# Clostridioides difficile ppaC – inorganic diphosphatase

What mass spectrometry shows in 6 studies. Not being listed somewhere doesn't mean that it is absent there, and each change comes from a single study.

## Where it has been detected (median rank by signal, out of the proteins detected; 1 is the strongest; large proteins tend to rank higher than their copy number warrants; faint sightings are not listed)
- spores	rank 40 of 1100 (1 study)
- cultured cells (Clostridioides difficile with Agathobacter rectalis)	rank 140 of 1700 (1 study)
- cultured cells	rank 180 of 1600 (3 studies, 170 to 370)

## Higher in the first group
- Clostridioides difficile 630 grown anaerobically in mGAM medium; co-culture with Agathobacter rectalis vs mono-culture: 3-fold (n=4)

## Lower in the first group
- Clostridioides difficile ATCC 9689 cells grown in RCM medium in a transwell bottom chamber; co-culture with Bifidobacterium longum (separated by transwell membrane, 10 h) vs monoculture: 1.5-fold (n=4)
- spores of Clostridioides difficile 630 vs vegetative cells of Clostridioides difficile 630 grown in culture; spores vs vegetative cells: 1.8-fold (n=3)